**LOC100819937 (Peroxidase), Glycine max [I1MVN5]**

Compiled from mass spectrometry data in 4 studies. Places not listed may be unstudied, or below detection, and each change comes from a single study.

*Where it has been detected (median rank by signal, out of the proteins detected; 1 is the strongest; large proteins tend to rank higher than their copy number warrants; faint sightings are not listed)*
- root; no. 80 of 5500 (1 study)
- radicle; no. 220 of 3100 (1 study)
- leaf; no. 1700 of 4000 (2 studies, 460 to 2900)

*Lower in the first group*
- leaves of soybean plants (Glycine max); Tetranychus urticae infestation (21 days) vs not infested: 2.4x (n=3)
- radicles of germinating soybean seeds; 50 mM CaCl2 vs water: 2.3x (n=3)
- roots including hypocotyl of 4-day-old soybean seedlings, flooding-tolerant mutant line; flooding (2 days) vs non-flooded, in mutant line: 1.6x (n=3)